Title: Uridine phosphorylase 1 (Upp1), Mus musculus

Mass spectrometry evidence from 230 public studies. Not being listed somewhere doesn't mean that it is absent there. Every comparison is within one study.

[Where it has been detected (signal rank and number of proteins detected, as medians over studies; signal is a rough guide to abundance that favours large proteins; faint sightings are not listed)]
* gastruloids  #110 of 5000 (1 study)
* muscle stem cells  #170 of 6900 (1 study)
* intestinal juice  #57 of 370 (1 study)
* germinal vesicle oocytes  #220 of 3800 (2 studies, 150 to 290)
* pluripotent stem cells  #320 of 7000 (1 study)
* monocytic MDSCs  #170 of 1900 (1 study)
* CGR8 cells  #330 of 6000 (1 study)
* bEnd.3 cells  #370 of 5300 (2 studies, 340 to 400)
* metaphase II oocytes  #240 of 1600 (1 study)
* 2-cell embryo  #270 of 1800 (2 studies, 260 to 280)
* 1-cell embryo  #280 of 2000 (2 studies, 250 to 300)
* embryonic stem cells  #460 of 4900 (26 studies, middle half 240 to 760)
* full-grown oocytes  #380 of 3200 (2 studies, 210 to 540)
* 4-cell embryo  #300 of 1700 (4 studies, 250 to 850)
* 8-cell embryo  #340 of 1900 (4 studies, 290 to 920)
* MII oocytes  #480 of 3800 (4 studies, 200 to 740)
* liver sinusoidal endothelial cells  #660 of 6500 (1 study)
* tear fluid  #340 of 1300 (2 studies, 33 to 640)
* glomerular endothelial cells  #600 of 4000 (1 study)
* jejunum  #710 of 5400 (3 studies, 400 to 1600)
* kidney glomerulus  #900 of 8800 (1 study)
* ileum  #760 of 6100 (1 study)
* morula  #540 of 2400 (4 studies, 370 to 1200)
* spinal cord macrophages  #1000 of 8400 (1 study)
* oocytes and preimplantation embryos  #600 of 2600 (1 study)
* bone marrow-derived dendritic cells  #700 of 3200 (1 study)
* oocytes  #560 of 2000 (7 studies, 380 to 1300)
* feces (microbial community with Mus musculus)  #350 of 750 (1 study)
* liver endothelial cells  #840 of 4100 (1 study)
* late 2-cell embryo  #970 of 5200 (2 studies, 780 to 1200)
* cancer-associated fibroblasts  #1000 of 5500 (1 study)
* late 1-cell embryo  #1000 of 5200 (2 studies, 900 to 1100)
* intestine  #960 of 4500 (3 studies, 360 to 1100)
* pancreatic islets  #1100 of 5700 (6 studies, 680 to 2800)
* small intestine  #1200 of 6000 (2 studies, 1100 to 1400)
* induced regulatory T cells  #960 of 3800 (1 study)
* small intestine epithelium  #1100 of 4200 (2 studies, 1000 to 1100)
* glomeruli  #1600 of 9700 (1 study)
* colon epithelial cells  #1500 of 6800 (3 studies, 1200 to 3200)
* embryo  #1400 of 5400 (2 studies, 750 to 2000)
* colon  #1300 of 4400 (8 studies, middle half 890 to 1700)
* blastocyst  #1300 of 4300 (4 studies, 660 to 2200)
* intestinal epithelial cells  #1700 of 7300 (1 study)
* Th17 cells  #1600 of 6000 (1 study)
* lung neutrophils  #1300 of 4000 (2 studies, 590 to 2000)
* mini-oocytes  #1700 of 6000 (1 study)
* colonic mucus  #910 of 1500 (1 study)
* bone marrow-derived macrophages  #1700 of 5000 (4 studies, 1200 to 5300)
* distal colon  #1900 of 6000 (1 study)
* lung  #2000 of 6300 (11 studies, middle half 1600 to 2700)
* saliva  #1400 of 2700 (1 study)
* lung tumor  #2000 of 5500 (1 study)
* colon (Mus musculus with Citrobacter rodentium)  #1800 of 4700 (1 study)
* neural stem cells  #1700 of 3100 (1 study)
* lens fiber cells  #1500 of 2300 (1 study)
* lung adenocarcinoma cells  #2300 of 5500 (1 study)
* lens  #1700 of 3100 (2 studies)
* adipose tissue  #2600 of 6500 (1 study)
* bone marrow neutrophils  #2300 of 4200 (1 study)
* NIH-3T3 cells  #2600 of 5400 (2 studies, 2500 to 2600)
* synovial fluid cells  #2000 of 3100 (1 study)
* glomerulus  #2300 of 4100 (2 studies, 1800 to 2700)
* brown adipose tissue  #2900 of 6600 (2 studies, 2800 to 3000)
* CD8+ T cells  #3000 of 7400 (4 studies, 1900 to 4800)
* Ba/F3 cells  #2500 of 4900 (1 study)
* stomach  #3100 of 7700 (3 studies, 1900 to 3300)
* BV-2 cells  #3300 of 8100 (1 study)
* γδT17 cells  #2900 of 6100 (1 study)
* cecum  #2400 of 4200 (1 study)
* primary myoblasts  #2900 of 6000 (1 study)
* ML-1 cells  #3100 of 7000 (1 study)
* cardiac outflow tract  #3000 of 6200 (1 study)
* kidney  #3100 of 5900 (16 studies, middle half 2400 to 3500)
* astrocytes  #3300 of 6800 (2 studies, 2600 to 4000)
* C2C12 cells  #3400 of 7200 (1 study)
* MH22a cells  #3200 of 6300 (1 study)
* heart  #2700 of 4500 (5 studies, 1200 to 4200)
* visceral adipose tissue  #3800 of 8700 (1 study)
* colon epithelium (Mus musculus with Citrobacter rodentium)  #3300 of 6300 (1 study)
* spinal cord neural stem cells  #3100 of 5400 (1 study)
* Paneth cells  #2800 of 4600 (1 study)
* subcutaneous adipose tissue  #3900 of 8700 (1 study)
* proximal colon  #3300 of 5900 (1 study)
* spinal cord stem cell cultures  #3800 of 7700 (1 study)
* cytotoxic T cells  #3500 of 6600 (1 study)
* brain endothelial cells  #3400 of 5800 (2 studies, 2500 to 4300)
* left ventricle  #3300 of 5100 (2 studies, 3100 to 3400)
* cerebral cortex  #3900 of 7200 (3 studies, 3300 to 5800)
* NSC-34 cells  #3700 of 6300 (1 study)
* liver  #3900 of 6700 (12 studies, middle half 2800 to 4400)
* pancreas  #4300 of 7900 (1 study)
* large intestine  #4300 of 7300 (1 study)
* cortical astrocytes  #4100 of 6500 (1 study)
* kidney tubules  #4200 of 6600 (1 study)
* spleen  #4700 of 8300 (2 studies, 4200 to 5200)
* T cells  #4500 of 7400 (1 study)
* forebrain  #4600 of 7600 (1 study)
* striatum  #5000 of 8800 (1 study)
* MIN6 cells  #4900 of 8300 (1 study)
* testis  #5500 of 9600 (2 studies, 5000 to 5900)
* thalamus  #5400 of 8800 (1 study)
* thymus  #5200 of 8000 (1 study)
* ovary  #5400 of 7900 (1 study)
* brain  #6500 of 10000 (2 studies, 5800 to 7200)

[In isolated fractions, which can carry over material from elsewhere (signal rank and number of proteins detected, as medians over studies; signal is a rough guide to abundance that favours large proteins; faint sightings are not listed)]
* embryonic stem cells, cytosol  #140 of 3300 (1 study)
* embryonic stem cells, chromatin  #470 of 3500 (3 studies, 240 to 480)
* embryonic stem cells, nucleus  #560 of 4200 (1 study)
* stem cells, chromatin  #600 of 4300 (1 study)
* small intestinal epithelial cells, cytosol  #780 of 4900 (1 study)
* early differentiated embryonic stem cells, chromatin  #900 of 4200 (1 study)
* brain endothelial cells, extracellular vesicles  #1000 of 4900 (1 study)
* bone marrow neutrophils, neutrophil extracellular traps (Mus musculus with SFTS virus)  #1100 of 4200 (1 study)
* bone marrow neutrophils, neutrophil extracellular traps  #1300 of 4600 (1 study)

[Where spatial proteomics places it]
* cytoplasm  liver

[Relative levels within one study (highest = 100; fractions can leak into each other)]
* metaphase II oocytes 100, germinal vesicle oocytes 84, 2-cell embryo 79, 1-cell embryo 75, down to blastocyst 31
* glomerular endothelial cells 100
* MII oocytes 100, late 2-cell embryo 86, 4-cell embryo 85, 8-cell embryo 79, down to blastocyst 35
* BV-2 cells 100
* kidney 100, liver 52, brain 30
* small intestine 100, stomach 40, lung 33, large intestine 25, down to gonadal adipose tissue 10

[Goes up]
* Compound 27 Elovl1 inhibitor (5 days) vs vehicle, in cytoplasmic fraction of bone marrow cells from INR leukemic mice co-cultured with bone marrow endothelial cells: 2.1× (n=3)
* Compound 27 Elovl1 inhibitor (7 days) vs vehicle, in membrane fraction of bone marrow cells from INR leukemic mice co-cultured with bone marrow endothelial cells: 2.5× (n=3)
* LPS (10 ng/ml, 24 h) vs untreated, in bone marrow-derived macrophages differentiated in vitro with M-CSF from C57BL/6J mice: 15× (n=4)
* Candida albicans infection (5 days) vs PBS injection, in flow-sorted bone marrow neutrophils of adult mice: 2.1× (n=3)
* germline Ucp1 knockout vs wild type, in brown adipose tissue of adult mice: 1.4× (n=8)
* FOXK1 overexpression vs empty vector, both activated with CD3/CD28 for 48 h, in primary CD4+ T cells from mice transduced with a Foxk1 vector vs primary CD4+ T cells from mice transduced with an empty vector: 1.7× (n=4)
* CD3/CD28 activation for 48 h vs non-stimulated, empty vector, in primary CD4+ T cells from mice transduced with an empty vector: quantified only in Control 48 h (n=4)
* Dot1l knockout vs wild type, in mouse CD8 T cells activated and expanded in culture for 8 days: 7.5× (n=4)
* SGC-0946 vs DMSO, in mouse CD8 T cells activated and expanded in culture for 8 days: quantified only in SGC-0946 (n=4)
* ZNG1 mutant vs wild type, both with Beng50, in cultured mouse cells with mutant ZNG1 vs cultured mouse cells with wild-type ZNG1: 2.5× (n=4)
* treated vs untreated, in distal colon of mice: 2.9× (n=8)
* day 3 vs day 0 of reprogramming, wild-type, in mouse embryonic fibroblasts and early iPSC colonies during reprogramming with Yamanaka factors: 2.4× (n=3)
* 2i + LIF medium vs serum + LIF medium, in chromatin purified by SPACE from 46C mouse embryonic stem cells: 1.9× (n=2)
* hypoxia (2% O2, 48 h) vs normoxia (20% O2), in mouse E14 embryonic stem cells cultured without feeders: 2.9× (n=2)
* hypoxia (2% O2, 7 days) vs normoxia (20% O2), in mouse E14 embryonic stem cells cultured without feeders: 4.1× (n=2)
* wild-type LSD1 rescue vs Lsd1 knockout, in mouse CCE embryonic stem cells: 1.9× (n=4)
* catalytic-mutant LSD1 (A540E/K662A) rescue vs Lsd1 knockout, in mouse CCE embryonic stem cells: 1.5× (n=4)
* Elp3 knockout vs control, both DMSO, in mouse EPP2 pancreatic cancer cells with doxycycline-induced Cas9: 1.5× (n=5)
* Ctu1 knockout vs control, both with 50 nM rapamycin, in mouse EPP2 pancreatic cancer cells with doxycycline-induced Cas9: 2.1× (n=5)
* Elp3 knockout vs control, both with 50 nM rapamycin, in mouse EPP2 pancreatic cancer cells with doxycycline-induced Cas9: 1.9× (n=5)
* 50 nM rapamycin (40 h) vs DMSO in Ctu1 knockout cells, in mouse EPP2 pancreatic cancer cells with doxycycline-induced Cas9: 2.1× (n=5)
* 50 nM rapamycin (40 h) vs DMSO in Elp3 knockout cells, in mouse EPP2 pancreatic cancer cells with doxycycline-induced Cas9: 2.1× (n=5)
* Bud23 knockout (Mck-Cre) vs Cre-negative littermate control, in hearts of 26-day-old Bud23 fl/fl mice: quantified only in Bud23 knockout (n=3)
* cardiac-specific Cox10 knockout vs wild type, in heart of young mice: 1.8× (n=5)
* cardiomyocyte Rhot1/2 knockout vs control, at 4 weeks of age, in left ventricular heart tissue of mice with cardiomyocyte-selective Rhot1/2 deletion or controls: 1.5× (n=6)
* hypoxia (10% O2) 48 h vs normoxia, in mouse HL-1 cardiomyocyte cells: 6.9× (n=3)
* extracellular Kdo2-lipid A (1 ng/mL, 24 h) vs untreated, in immortalized bone-marrow-derived macrophages from mice: 10× (n=3)
* Pam3CSK4 priming then transfected Kdo2-lipid A vs untreated, in immortalized bone-marrow-derived macrophages from mice: 10× (n=3)
* differentiated enterocyte-like state (Wnt inhibition with IWP-2) vs crypt-like state (Wnt stimulation with CHIR99021), in mini-gut organoids grown from mouse Lgr5+ intestinal stem cells in Matrigel: 6× (n=3)
* differentiated (Wnt inhibition, IWP-2) vs crypt-like (Wnt stimulation, CHIR99021), in mini-gut organoids grown in Matrigel from mouse Lgr5+ intestinal stem cells: 5.8× (n=3)
* 4 weeks vs 1 week of age, in kidney of C57BL/6J mice: 1.6× (n=10)
* sepsis-associated acute kidney injury vs sepsis without kidney injury, both 24 h after LPS, in kidney of adult male C57BL/6 mice: 1.7× (n=6)
* polypharmacy vs control, old males, in left ventricle of old male C57BL/6JArc mice: 2.5× (n=7)
* CCl4 vs olive oil control, in liver of male C57BL/6 mice: 1.3× (n=3)
* HPRT1 DsiRNA lipid nanoparticles vs no lipid nanoparticles, wild type, in liver of mice: 3.4× (n=3)
* hepatocyte Tsc1 knockout with RagA GTP vs wild type, in livers of adult female mice after 24 h fasting: 1.4× (n=4)
* hepatocyte-specific Atg7 knockout vs control, in cytoplasmic fraction of livers from 3-month-old C57BL/6 mice: 2.5×
* hepatocyte Atg7 knockout with p62 S351A vs control, in cytoplasmic fraction of livers from 3-month-old C57BL/6 mice: 3.1×
* high-fat diet vs normal chow diet, in liver of mice: 2.1× (n=8)
* bleomycin (21 days) vs PBS, in wild type, in lung of adult C57BL/6J mice: 1.4× (n=3)
* cisplatin-treated alveolar lesions vs vehicle-treated central lesions, in microdissected small cell lung cancer tumor areas from formalin-fixed lungs of RPF genetically engineered mice: 5× (n=3)
* LPS (100 ng/ml, 24 h) vs untrained, in macrophages differentiated in culture from mouse Hoxb8 progenitors with M-CSF: 13× (n=4)
* poly(I:C) (10 µg/ml, 24 h) vs untrained, in macrophages differentiated in culture from mouse Hoxb8 progenitors with M-CSF: 12× (n=4)
* p38a deletion (4-hydroxytamoxifen) vs ethanol vehicle, in mouse mammary tumour cells with a conditional p38a (Mapk14) allele, SILAC-labelled cultures: 2× (n=7)
* Ndufs4 knockout vs non-targeting control, in allograft tumors of mouse melanoma cells grown in C57BL/6 mice: 1.7× (n=4)
* monocytic MDSC vs TAM, in purified monocytic myeloid-derived suppressor cells differentiated ex vivo from bone marrow of C57BL/6 mice vs ex vivo differentiated bone marrow-derived myeloid cells of C57BL/6 mice cultured in B16F0-MCSF conditioned medium: 24× (n=3)
* Mettl9 knockout vs wild type, in neural stem cells differentiated in culture from mouse E14 embryonic stem cells: 1.8× (n=3)
* Erk1 R84H vs wild-type Erk1, day 1, in NIH3T3 mouse fibroblast stable clones expressing human Erk1: 13× (n=3)
* Erk1 R84S vs wild-type Erk1, day 3, in NIH3T3 mouse fibroblast stable clones expressing human Erk1: 16× (n=3)
* Erk1 R84H vs wild-type Erk1, day 3, in NIH3T3 mouse fibroblast stable clones expressing human Erk1: 45× (n=3)
* postnatal day 5 vs day 2, in oocytes isolated from mouse ovaries: quantified only in P5 (n=6)
* postnatal day 10 vs day 5, in oocytes isolated from mouse ovaries: 6.5× (n=6)
* cerulein-induced acute pancreatitis vs sham, in pancreas of mice: 2.1× (n=6)
* treated vs untreated, in proximal colon of mice: 4.6× (n=8)
* IFN-γ and LPS (24 h) vs untreated, in mouse RAW264.7 macrophage cell line: 120× (n=3, technical repeats)
* IFN-γ activation vs resting, in phagosomes isolated from RAW264.7 mouse macrophages: quantified only in IFN-γ (n=3)
* LPS vs untreated, in ROSA control knockout cells, in RAW264.7-Dox-Cas9 mouse macrophage cells with Cas9 induced by doxycycline: 3.6× (n=3)
* spared nerve injury vs sham surgery, 14 days after, in sciatic nerve of 4-week-old male mice: 1.6× (n=6)
* hypoxia vs normoxia, wild type, in murine T cells: 3.3× (n=4)
* Pax6+/- mutant vs Pax6+/+ control, basal tears, in tears of adult female mice: 3.2× (n=5)
* IL-1β and IL-23 (psoriatic) vs IL-7 alone (homeostatic), in in vitro-expanded IL-17-producing γδ T cells from mouse lymph nodes: 2.8× (n=12)

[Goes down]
* blastocyst vs full-grown oocyte, in blastocysts from C57BL/6J female x PWK/PhJ male mice, cultured in vitro from 8-cell embryos vs full-grown oocytes of C57BL/6J female mice: 3.3× (n=2)
* mTOR inhibitor (5 days) vs normal E4.5, in single pre-implantation mouse embryos: 2.2× (n=4)
* LPS plus dexamethasone vs LPS alone (24 h), in bone marrow-derived macrophages differentiated in vitro with M-CSF from C57BL/6J mice: 4.5× (n=4)
* wild-type C. rodentium-attached cells (6 dpi) vs uninfected, in EpCAM+ colonic epithelial cells sorted from distal colon of C57BL/6 mice: 4× (n=3)
* CRM12 C. rodentium-attached cells (6 dpi) vs uninfected, in EpCAM+ colonic epithelial cells sorted from distal colon of C57BL/6 mice: 4× (n=3)
* C. rodentium-attached vs non-attached cells, CRM12 infection at 6 dpi, in EpCAM+ colonic epithelial cells sorted from distal colon of C57BL/6 mice: 1.9× (n=3)
* oxaliplatin (50 uM, 48 h) vs vehicle, in cultured dorsal root ganglion explants of adult wild-type mice: 2.3× (n=4)
* oxaliplatin (25 uM, 48 h) vs vehicle, in cultured dorsal root ganglion explants of adult wild-type mice: 1.7× (n=4)
* CYLD-deficient vs wild-type, day 3 of reprogramming, in mouse embryonic fibroblasts and early iPSC colonies during reprogramming with Yamanaka factors: 2.2× (n=3)
* CYLD-deficient vs wild-type, day 4 of reprogramming, in mouse embryonic fibroblasts and early iPSC colonies during reprogramming with Yamanaka factors: 3.4× (n=3)
* 24 h of epiblast-like cell induction vs untreated, in mouse embryonic stem cells (E14TG2a) differentiated towards epiblast-like cells: 1.6× (n=4)
* 48 h of epiblast-like cell induction vs untreated, in mouse embryonic stem cells (E14TG2a) differentiated towards epiblast-like cells: 2.6× (n=4)
* 72 h of epiblast-like cell induction vs untreated, in mouse embryonic stem cells (E14TG2a) differentiated towards epiblast-like cells: 7.3× (n=4)
* serum/LIF steady state vs 2iL ground state, in mouse E14Tg2a embryonic stem cells: 2.4× (n=3)
* epiblast-like stem cells (72 h) vs 2iL ground state, in mouse E14Tg2a embryonic stem cells: 2.2× (n=3)
* Lsd1 knockout vs wild type, in mouse CCE embryonic stem cells: 1.7× (n=4)
* epiblast-like cells (48 h differentiation) vs naive embryonic stem cells, both wild type, in epiblast-like cells differentiated for 48 h from mouse J1 embryonic stem cells vs naive mouse J1 embryonic stem cells cultured in 2i/LIF: 5× (n=3)
* 48 h vs 0 h, in mouse embryonic stem cell-derived gastruloids: 1.7× (n=3)
* 72 h vs 0 h, in mouse embryonic stem cell-derived gastruloids: 3.6× (n=3)
* 96 h vs 0 h, in mouse embryonic stem cell-derived gastruloids: 2.5× (n=3)
* 120 h vs 0 h, in mouse embryonic stem cell-derived gastruloids: 3.4× (n=3)
* extracellular lipid IVa vs extracellular Kdo2-lipid A (1 ng/mL, 24 h), in immortalized bone-marrow-derived macrophages from mice: 5.5× (n=3)
* late 1-cell embryos vs MII oocytes, in late 1-cell embryos of B6D2F1 mice vs metaphase II oocytes of B6D2F1 mice: 1.7× (n=2)
* p62 T352A knock-in vs p62 wild type, both with hepatocyte Atg7 knockout, in cytoplasmic fraction of livers from 3-month-old C57BL/6 mice: 2.1×
* tirapazamine-resistant subline (kept in 5 µM tirapazamine) vs parental line, in mouse MH22a hepatoma cells: 2.5× (n=3)
* 4F mini-oocytes (day 21) vs in vivo fully grown oocytes, in oocyte-like cells (mini-oocytes) induced in culture from mouse embryonic stem cells vs fully grown oocytes collected from ovaries of mice: 17× (n=3)
* 8F mini-oocytes (day 21) vs in vivo fully grown oocytes, in oocyte-like cells (mini-oocytes) induced in culture from mouse embryonic stem cells vs fully grown oocytes collected from ovaries of mice: 8.9× (n=3)
* Psmb7 knockout vs ROSA control knockout, both stimulated with LPS, in RAW264.7-Dox-Cas9 mouse macrophage cells with Cas9 induced by doxycycline: 2.6× (n=3)
* early pachytene vs zygotene spermatocytes, in sorted male germ cells from mouse testis: 2× (n=3)
* corneal abrasion (18 h) vs basal, in Pax6+/- mutant mice, in tears of adult female mice: 1.8× (n=5)

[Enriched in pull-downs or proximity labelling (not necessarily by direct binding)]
* wild-type Morc3-3xFLAG rescue pull-down vs untagged control pull-down, in anti-FLAG pull-downs from crosslinked chromatin of mouse embryonic stem cells: quantified only in Morc3 wt rescue (n=3)
* TET1 pull-down from wild-type cells vs Tet1 knockout cells, in anti-TET1 ChIP-MS pull-downs from mouse embryonic stem cells grown in serum plus LIF: 4× (n=3)

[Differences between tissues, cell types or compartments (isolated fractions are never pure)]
* cTECs vs mTECs, in Mus musculus: 2.5× lower (n=3)
* distal vs proximal colon epithelium, in Mus musculus: 1.8× higher (n=4)
* BFP-positive vs reporter-negative cells, in FACS-sorted cells from mouse embryonic stem cell-derived gastruloids: 4.5× higher (n=3)
* RFP-positive vs reporter-negative cells, in FACS-sorted cells from mouse embryonic stem cell-derived gastruloids: 4.4× higher (n=3)
* kidney vs brain, in Mus musculus: 3.2× higher (n=2)
* kidney vs liver, ZT4, in Mus musculus nuclear extract: 5× higher (n=3)
* kidney vs liver, ZT7, in Mus musculus nuclear extract: 3.9× higher (n=3)
* kidney vs liver, ZT10, in Mus musculus nuclear extract: 4.7× higher (n=3)
* Lgr5-high cells vs Lgr5-low cells, in Mus musculus: 2.7× lower (n=12)
* lung vs liver, ZT7, in Mus musculus nuclear extract: 3.1× higher (n=3)
* lung vs liver, ZT10, in Mus musculus nuclear extract: 1.7× higher (n=3)
* mesangial cells vs endothelial cells, in Mus musculus: quantified only in endothelial (n=5)
* podocytes vs endothelial cells, in Mus musculus: quantified only in endothelial (n=5)